== Saccharomyces cerevisiae YBR062C – Uncharacterized RING finger protein YBR062C [P38239] ==

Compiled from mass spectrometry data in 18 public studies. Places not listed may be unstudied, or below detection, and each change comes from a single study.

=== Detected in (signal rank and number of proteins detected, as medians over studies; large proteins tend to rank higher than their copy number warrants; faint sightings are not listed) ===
  meiotic cells — no. 1300 of 2600 (1 study)
  colonies — no. 1600 of 2500 (1 study)
  cultured cells — no. 2200 of 3800 (11 studies, middle half 1600 to 2400)

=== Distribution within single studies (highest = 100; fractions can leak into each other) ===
  fractions of cultured cells: 30 kDa filter retentate 100, 50 kDa filter retentate 65, 100 kDa filter retentate 46

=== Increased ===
  Saccharomyces cerevisiae cells; 42 °C for 60 min vs 25 °C, Hsf1-depleted Msn2/4-deleted cells: quantified only in Mutant pellet 42C (n=3)
  Saccharomyces cerevisiae cells; 37 °C for 60 min vs 25 °C, Hsf1-depleted Msn2/4-deleted cells: quantified only in Mutant pellet 37C (n=3)
  Saccharomyces cerevisiae cells; Hsf1 depletion with Msn2/Msn4 deletion vs wild type, at 37 °C for 60 min: quantified only in Mutant pellet 37C (n=3)
  whole cells of Saccharomyces cerevisiae strain BY4741; oleate vs glucose as carbon source: 1.7× (n=4)

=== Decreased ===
  Saccharomyces cerevisiae cells; 2 h recovery vs YPE growth, wild type: 2.6× (n=3)
  Saccharomyces cerevisiae BY4741 rrp6 deletion cells vs Saccharomyces cerevisiae BY4741 wild-type cells; rrp6 deletion vs wild type, both naive: 1.7× (n=4)
  Saccharomyces cerevisiae W303-derived yeast cells; pho81 deletion vs wild type, both under phosphate starvation: 1.9× (n=3)
  Saccharomyces cerevisiae W303-derived yeast cells; atg13 pho81 double deletion vs wild type, both under phosphate starvation: 1.7× (n=3)
  Saccharomyces cerevisiae W303-derived yeast cells; atg13 deletion vs wild type, both under nitrogen starvation: 3.8× (n=3)
  Saccharomyces cerevisiae W303-derived yeast cells; atg13 pho81 double deletion vs wild type, both under nitrogen starvation: 6× (n=3)
  clarified lysate of Saccharomyces cerevisiae BY4742 cells from log-phase culture; desiccated and rehydrated soluble fraction vs total lysate: 2.1× (n=3)